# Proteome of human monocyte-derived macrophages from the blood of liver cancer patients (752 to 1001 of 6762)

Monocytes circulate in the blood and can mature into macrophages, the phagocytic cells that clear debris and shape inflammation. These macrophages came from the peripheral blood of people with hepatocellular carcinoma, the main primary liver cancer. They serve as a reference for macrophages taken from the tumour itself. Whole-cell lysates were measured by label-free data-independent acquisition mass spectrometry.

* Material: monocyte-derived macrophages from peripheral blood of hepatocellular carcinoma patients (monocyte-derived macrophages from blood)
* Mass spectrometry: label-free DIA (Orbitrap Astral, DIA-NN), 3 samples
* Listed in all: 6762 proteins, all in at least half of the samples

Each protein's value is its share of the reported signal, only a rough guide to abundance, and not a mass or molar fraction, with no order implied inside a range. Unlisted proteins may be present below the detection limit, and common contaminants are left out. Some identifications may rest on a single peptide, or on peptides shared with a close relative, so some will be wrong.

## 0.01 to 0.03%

* ACOX1
* ACP2
* ACTL6A
* ADAR
* ADGRE5
* AFG3L2
* AHCY
* AK3
* ALDH2
* ANK2
* ANKLE2
* AP1B1
* APIP
* APMAP
* APRT
* ARHGDIB
* ARPC5L
* ARSA
* ATAD3A
* ATAD3B
* ATP5MF-PTCD1
* ATP6AP1
* ATP6V0A1
* ATP6V1C1
* BANF1
* BUB3
* CAPG
* CAPNS1
* CAPNS2
* CAPZA2
* CBX5
* CCT5
* CCT6A
* CD36
* CD47
* CD59
* CEP192
* CEPT1
* CHCHD4
* CISD1
* CMAS
* CNPY3
* COA6
* COLGALT2
* COPB2
* CORO1C
* COX20
* CRTAP
* CTBP2
* CYBA
* DEK
* DHX15
* DIABLO
* DKC1
* DPYSL3
* E9PNW4 CD59 glycoprotein
* EEF1A1P5
* EEF1D
* EFHD2
* EIF4E
* ELAVL1
* ERMP1
* ESYT2
* ETF1
* EWSR1
* EXOSC7
* F10
* FAT3
* FAU
* FUBP1
* G6PD
* GATD3
* GLA
* GLB1
* GM2A
* GMFG
* GMPS
* GOLGB1
* H1-10
* H2AC4
* HARS2
* HAS1
* HBB
* HDAC1
* HK3
* HLA-E
* HMGN1
* HNRNPA0
* HNRNPLL
* HNRNPUL2-BSCL2
* HSPH1
* IDH3G
* IQGAP2
* ITGAX
* KRR1
* LACTB2
* LAMTOR2
* LETM1
* LSM2
* MAGOH
* MAPRE1
* MCFD2
* MCM2
* MECP2
* MICOS13
* MKI67
* MMP9
* MNDA
* MOGS
* MRPL15
* MRPS22
* MTCH2
* MTPN
* MYH11
* MYL12B
* NACA
* NAGA
* NAP1L1
* NASP
* NDUFA6
* NDUFA9
* NDUFS1
* NDUFS4
* NDUFV1
* NIPSNAP1
* NLN
* NOL6
* NPTN
* NRAS
* NT5E
* NUP133
* NUP210
* OAT
* P3H1
* P4HA1
* PCBP2
* PCYOX1
* PCYT1A
* PGRMC1
* PHYKPL
* PI4K2A
* PLEKHG4
* PLIN3
* PMPCA
* PNPLA8
* POLR2A
* PPA1
* PPP1CA
* PPP2CB
* PRMT1
* PRPF38B
* PRTFDC1
* PSMA2
* PSMA3
* PSMA5
* PSMB9
* PSMC5
* PSMC6
* PSME3
* PSPC1
* PTGS2
* PTPN1
* PUF60
* QKI
* RAB1A
* RAB6A
* RAB8B
* RAD23B
* RALB
* RBM14
* RHOC
* RHOG
* RMDN1
* RMDN3
* RPL13
* RPL15
* RPL18
* RPL19
* RPL24
* RPL26L1
* RPL36
* RPL37
* RPL38
* RPS10P5
* RPS15
* RPS20
* RPS24
* RPS27
* RPS5
* RPS6KA3
* RRAS
* RRS1
* RTCB
* RTN3
* RUVBL2
* SAR1A
* SDF2L1
* SERBP1
* SF3A3
* SKP1
* SLC12A4
* SLC25A20
* SLC25A22
* SLC4A7
* SMC3
* SNRPA
* SNRPB2
* SNRPE
* SNRPF
* SNX3
* SON
* SRI
* SRP14
* SRPRB
* SRRM2
* SRSF10
* SRSF9
* SSRP1
* STRBP
* STT3B
* SUMF2
* SUMO1
* SUPT6H
* SURF4
* TCP1
* TDRD15
* TECR
* TGOLN2
* TIMM8A
* TMCO1
* TMED5
* TMEM109
* TOMM34
* TOMM5
* TOMM70
* TRPC1
* TXN2
* UBA3
* UBE2L3
* UBE2N
* UROD
* VAMP8
* VARS1
* VASP
* VAT1
* VTA1
* WDR12
* WDR43
* YWHAQ
* ZNF213